## Mus musculus Calr – Calreticulin (entries 1 to 219 of 658)

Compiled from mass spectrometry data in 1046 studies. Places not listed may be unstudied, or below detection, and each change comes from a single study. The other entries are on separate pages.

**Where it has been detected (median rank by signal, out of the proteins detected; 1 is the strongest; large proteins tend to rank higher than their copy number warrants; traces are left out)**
  lacrimal gland | rank 3 of 1500 (1 study)
  bone marrow inflammatory monocytes | rank 10 of 6700 (1 study)
  hepatoma cells | rank 12 of 8600 (1 study)
  MutuDC cells | rank 12 of 6400 (1 study)
  AML cells | rank 12 of 5600 (1 study)
  seminal vesicle | rank 4 of 560 (1 study)
  pancreatic islets | rank 14 of 5500 (7 studies, 8 to 75)
  lineage-negative bone marrow cells | rank 12 of 4000 (1 study)
  MEF cells | rank 16 of 5100 (1 study)
  sublingual gland | rank 14 of 3900 (1 study)
  lung fibroblasts | rank 19 of 7100 (1 study)
  GT1-7 cells | rank 15 of 3700 (1 study)
  MIN6 cells | rank 19 of 5600 (2 studies, 14 to 24)
  LSK hematopoietic stem and progenitor cells | rank 10 of 1500 (1 study)
  colon epithelium (Mus musculus with Citrobacter rodentium) | rank 22 of 6300 (1 study)
  round spermatids | rank 22 of 6100 (2 studies, 22 to 23)
  forearm bone | rank 23 of 6400 (1 study)
  testis | rank 21 of 5200 (9 studies, middle half 16 to 41)
  Paneth cells (Mus musculus with Salmonella enterica) | rank 20 of 4600 (1 study)
  blood basophils | rank 18 of 3700 (1 study)
  pancreatic beta cells | rank 16 of 2700 (2 studies, 12 to 20)
  E0771 cells | rank 24 of 6000 (1 study)
  Hoxb8-FL cells | rank 16 of 2600 (1 study)
  blood progenitor cells | rank 29 of 8300 (1 study)
  colon epithelial cells | rank 22 of 4700 (5 studies, 12 to 78)
  Paneth cells | rank 22 of 4600 (1 study)
  spinal cord macrophages | rank 30 of 8400 (1 study)
  pelvis | rank 27 of 6100 (1 study)
  macrophages | rank 26 of 5500 (2 studies, 18 to 34)
  intestinal epithelial cells | rank 30 of 7300 (1 study)
  liver-recruited macrophages | rank 24 of 4600 (1 study)
  ovary | rank 30 of 6900 (2 studies, 18 to 41)
  tenocytes | rank 28 of 6200 (1 study)
  ML-1 cells | rank 30 of 7000 (1 study)
  small intestine epithelium | rank 24 of 4200 (2 studies, 21 to 26)
  lymph node fibroblastic reticular cells | rank 19 of 2800 (1 study)
  CLU177 cells | rank 24 of 4100 (1 study)
  inhibitory forebrain neurons | rank 23 of 3800 (1 study)
  prostate | rank 21 of 3100 (2 studies, 15 to 27)
  BV-2 cells | rank 30 of 6000 (5 studies, 18 to 55)
  fetal liver HSPCs | rank 24 of 3800 (1 study)
  activated splenocytes | rank 29 of 5000 (1 study)
  calvarial osteoblasts | rank 29 of 4800 (1 study)
  cancer-associated fibroblasts | rank 31 of 5500 (1 study)
  pancreatic epithelial cells | rank 31 of 5400 (1 study)
  podocytes | rank 32 of 5500 (2 studies, 15 to 48)
  calvaria | rank 29 of 4600 (1 study)
  embryo head | rank 37 of 7400 (1 study)
  cortical astrocytes | rank 27 of 3900 (2 studies, 17 to 37)
  Hoxb8 progenitor cells | rank 30 of 4800 (1 study)
  N9 microglia | rank 35 of 6300 (1 study)
  proximal colon | rank 34 of 5900 (1 study)
  pulmonary artery smooth muscle cells | rank 21 of 2200 (1 study)
  γδT17 cells | rank 35 of 6100 (1 study)
  skin fibroblasts | rank 33 of 5400 (1 study)
  granulosa cells | rank 26 of 3200 (1 study)
  C2C12 myoblasts | rank 20 of 1700 (1 study)
  back skin dermis | rank 21 of 1900 (1 study)
  spinal cord stem cell cultures | rank 34 of 4900 (1 study)
  cultured microglia | rank 41 of 7000 (1 study)
  NSC-34 cells | rank 39 of 6300 (1 study)
  B16-F10 cells | rank 43 of 7400 (1 study)
  mini-oocytes | rank 39 of 6000 (1 study)
  microglia | rank 38 of 5600 (10 studies, middle half 24 to 62)
  forebrain excitatory neurons | rank 35 of 4700 (1 study)
  KP-1 cells | rank 31 of 3600 (1 study)
  pericytes | rank 37 of 5000 (1 study)
  orthotopic ovarian tumor | rank 16 of 930 (1 study)
  cortical projection neurons | rank 20 of 1400 (1 study)
  bone marrow-derived dendritic cells (Mus musculus with Murine coronavirus) | rank 28 of 2600 (1 study)
  Ba/F3 cells | rank 39 of 4900 (3 studies, 18 to 58)
  kidney (Mus musculus with Mouse kidney parvovirus) | rank 26 of 2100 (1 study)
  J774A.1 cells | rank 33 of 3200 (2 studies, 24 to 42)
  pluripotent stem cells | rank 49 of 7000 (1 study)
  RAW264.7 cells | rank 36 of 3800 (6 studies, 4 to 78)
  bone marrow-derived dendritic cells | rank 32 of 2900 (2 studies, 29 to 35)
  B16 cells | rank 45 of 5600 (1 study)
  bone marrow monocytes | rank 39 of 4100 (1 study)
  C2C12 myotubes | rank 38 of 3700 (4 studies, 9 to 500)
  spinal cord neural stem cells | rank 46 of 5400 (1 study)
  KPK cells | rank 38 of 3700 (1 study)
  intestine | rank 49 of 6000 (4 studies, 26 to 86)
  hematopoietic progenitor cells | rank 52 of 6600 (1 study)
  jejunum | rank 44 of 4500 (4 studies, 36 to 72)
  full-grown oocytes | rank 37 of 3200 (2 studies, 23 to 51)
  preosteoclasts | rank 49 of 5600 (1 study)
  spleen B cells | rank 52 of 5900 (2 studies, 49 to 54)
  bone marrow-derived macrophages | rank 40 of 3600 (13 studies, middle half 35 to 64)
  spermatocytes | rank 57 of 7000 (1 study)
  fibroblasts | rank 55 of 6400 (2 studies, 53 to 57)
  submandibular gland | rank 45 of 3900 (1 study)
  distal colon | rank 57 of 6000 (1 study)
  embryonic fibroblasts | rank 52 of 4800 (26 studies, middle half 31 to 76)
  gonadal white adipocytes | rank 66 of 7600 (1 study)
  cortical thymic epithelial cells | rank 41 of 2900 (1 study)
  mast cells | rank 62 of 6600 (1 study)
  cortical GFP-negative cells | rank 48 of 3900 (2 studies, 44 to 52)
  intestinal organoids | rank 52 of 4600 (3 studies, 36 to 92)
  C2C12 cells | rank 60 of 6100 (2 studies, 52 to 69)
  liver endothelial cells | rank 50 of 4100 (1 study)
  B cells | rank 62 of 6000 (3 studies, 31 to 170)
  renal proximal tubule cells | rank 37 of 2000 (1 study)
  LM3 cells | rank 63 of 5800 (1 study)
  type II pneumocytes | rank 34 of 1600 (1 study)
  hematopoietic stem cells | rank 34 of 1500 (3 studies, 8 to 250)
  NIH-3T3 cells | rank 56 of 4100 (10 studies, middle half 46 to 77)
  brain endothelial cells | rank 49 of 3100 (7 studies, 15 to 120)
  peritoneal exudate cells | rank 61 of 4700 (1 study)
  cytotoxic T cells | rank 72 of 6600 (5 studies, 54 to 100)
  peritoneal mast cells | rank 62 of 4700 (1 study)
  liver sinusoidal endothelial cells | rank 73 of 6500 (1 study)
  ileum | rank 36 of 1600 (3 studies, 11 to 57)
  sperm | rank 59 of 4200 (3 studies, 19 to 110)
  Neuro-2a cells | rank 66 of 5200 (4 studies, 14 to 120)
  MPC3 cells | rank 46 of 2500 (1 study)
  germinal vesicle oocytes | rank 56 of 3800 (2 studies, 55 to 58)
  spleen | rank 72 of 6100 (13 studies, middle half 32 to 84)
  bEnd.3 cells | rank 68 of 5300 (2 studies, 48 to 88)
  kidney glomerulus | rank 88 of 8800 (1 study)
  RAW264.7 cells (Mus musculus with Streptococcus suis) | rank 50 of 2800 (1 study)
  posterior presomitic mesoderm | rank 81 of 7400 (1 study)
  splenic red pulp macrophages | rank 76 of 6400 (1 study)
  osteoclasts | rank 56 of 3400 (1 study)
  gonadal white adipose tissue | rank 31 of 1000 (1 study)
  cerebral microvessels | rank 46 of 2300 (1 study)
  ear dermis | rank 43 of 2000 (1 study)
  kidney medullary cells | rank 63 of 4200 (1 study)
  colon | rank 56 of 3300 (12 studies, middle half 43 to 72)
  glomerular endothelial cells | rank 62 of 4000 (1 study)
  immortalized bone marrow-derived macrophages | rank 66 of 4400 (5 studies, 38 to 100)
  leukemia stem cells | rank 78 of 6100 (2 studies, 42 to 110)
  IMG microglial cells | rank 89 of 7700 (2 studies, 52 to 130)
  pancreatic cancer cells | rank 86 of 7100 (1 study)
  oocytes | rank 46 of 2000 (9 studies, middle half 39 to 69)
  muscle stem cells | rank 80 of 5900 (2 studies, 66 to 95)
  hepatocytes | rank 67 of 3900 (5 studies, 38 to 140)
  gastric epithelial cells | rank 71 of 4400 (1 study)
  EpH4 cells | rank 46 of 1800 (1 study)
  NCU10K cells | rank 65 of 3600 (1 study)
  large intestine | rank 93 of 7300 (1 study)
  intestinal juice | rank 21 of 360 (1 study)
  bone marrow | rank 57 of 2600 (5 studies, 32 to 86)
  monocytic MDSCs | rank 48 of 1900 (1 study)
  natural killer cells | rank 76 of 4600 (2 studies, 51 to 100)
  Hoxb8-derived macrophages | rank 80 of 5100 (2 studies, 69 to 92)
  colon absorptive progenitor cells | rank 46 of 1600 (1 study)
  metaphase II oocytes | rank 46 of 1600 (1 study)
  3T3-L1 adipocytes | rank 62 of 3000 (1 study)
  anterior presomitic mesoderm | rank 99 of 7500 (1 study)
  cortical neurons (Mus musculus with West Nile virus) | rank 80 of 4800 (1 study)
  CT26 cells | rank 54 of 2100 (1 study)
  somites | rank 100 of 7500 (1 study)
  visceral adipose tissue | rank 94 of 6300 (2 studies, 50 to 140)
  1-cell embryo | rank 53 of 2000 (2 studies, 47 to 59)
  primary hepatocytes | rank 84 of 4900 (2 studies, 73 to 95)
  lymph node T cells | rank 100 of 7000 (1 study)
  glomerulus | rank 78 of 4200 (5 studies, 73 to 600)
  glomeruli | rank 120 of 9700 (1 study)
  lung neutrophils | rank 77 of 4000 (2 studies, 42 to 110)
  colon secretory progenitor cells | rank 41 of 1100 (1 study)
  small intestine | rank 88 of 5200 (3 studies, 73 to 98)
  Th17 cells | rank 84 of 4600 (2 studies, 78 to 91)
  dorsal root ganglion | rank 110 of 7900 (3 studies, 55 to 140)
  cortical cultures (Mus musculus with Human alphaherpesvirus 1) | rank 81 of 4100 (1 study)
  naive CD8+ T cells | rank 88 of 4700 (2 studies, 54 to 120)
  primary myoblasts | rank 90 of 5000 (2 studies, 41 to 140)
  cultured hippocampal neurons | rank 85 of 4400 (1 study)
  peritoneal macrophages | rank 110 of 6800 (1 study)
  lens | rank 72 of 3100 (2 studies, 42 to 100)
  BMA3.1A7 cells | rank 97 of 5500 (1 study)
  MII oocytes | rank 80 of 3800 (4 studies, 36 to 110)
  neocortex | rank 94 of 5100 (1 study)
  colonic mucus | rank 52 of 1500 (1 study)
  colon (Mus musculus with Citrobacter rodentium) | rank 92 of 4700 (1 study)
  activated T cells | rank 64 of 2300 (1 study)
  cecum | rank 88 of 4200 (1 study)
  bone marrow neutrophils | rank 83 of 3700 (4 studies, 32 to 160)
  liver | rank 90 of 4300 (100 studies, middle half 67 to 120)
  nucleus pulposus | rank 89 of 4300 (1 study)
  alveolar type 2 cells | rank 84 of 3700 (1 study)
  lung | rank 98 of 5000 (22 studies, middle half 72 to 160)
  colon enterocytes | rank 54 of 1500 (1 study)
  preMegE bone marrow progenitors | rank 92 of 4200 (1 study)
  cortico-hippocampal neurons | rank 88 of 3800 (1 study)
  subcutaneous white adipose tissue | rank 110 of 6100 (3 studies, 73 to 110)
  Hoxb8-derived neutrophils | rank 90 of 3900 (1 study)
  Purkinje cells | rank 74 of 2600 (1 study)
  Th2 cells | rank 120 of 7200 (2 studies, 21 to 220)
  2-cell embryo | rank 63 of 1800 (2 studies, 57 to 69)
  late 1-cell embryo | rank 110 of 5200 (2 studies, 92 to 120)
  gonadal adipose tissue | rank 120 of 6400 (1 study)
  activated B cells | rank 130 of 7800 (2 studies, 42 to 220)
  epididymal white adipose tissue | rank 100 of 4800 (5 studies, 38 to 1700)
  thymus | rank 130 of 7800 (3 studies, 85 to 250)
  colon crypt stem cells | rank 61 of 1600 (1 study)
  cortical neurons | rank 110 of 4900 (9 studies, middle half 94 to 170)
  Y1 cells | rank 90 of 3400 (1 study)
  neural retina | rank 120 of 6200 (2 studies, 94 to 150)
  CD4+ T cells | rank 120 of 6100 (9 studies, middle half 88 to 140)
  spermatogonia | rank 120 of 5900 (2 studies, 37 to 200)
  Renca cells | rank 49 of 920 (1 study)
  reprogrammed hepatocytes | rank 100 of 3800 (1 study)
  lung adenocarcinoma cells | rank 120 of 5500 (1 study)
  subcutaneous adipose tissue | rank 130 of 6200 (2 studies, 92 to 170)
  bone marrow-derived macrophages (Mus musculus with Mycobacterium avium) | rank 78 of 2100 (1 study)
  dorsal root ganglion macrophages | rank 73 of 1900 (1 study)
  lung tumor | rank 120 of 5000 (2 studies, 93 to 150)
  mesangial cells | rank 100 of 3500 (1 study)
  pancreas | rank 75 of 1800 (6 studies, 51 to 87)
  intestinal dendritic cells | rank 42 of 580 (1 study)
  ileum (Mus musculus with Schistosoma mansoni) | rank 58 of 1100 (1 study)
  preCFU-E bone marrow progenitors | rank 120 of 4400 (1 study)
  late 2-cell embryo | rank 130 of 5200 (2 studies, 110 to 140)
  prefrontal cortex | rank 130 of 5600 (4 studies, 120 to 150)
  trachea | rank 64 of 1300 (1 study)
  cardiac outflow tract | rank 140 of 6200 (1 study)
  T cells | rank 130 of 5100 (4 studies, 100 to 210)
  pre-B cells | rank 100 of 3000 (2 studies, 95 to 100)
  embryonic stem cells | rank 130 of 4900 (26 studies, middle half 110 to 180)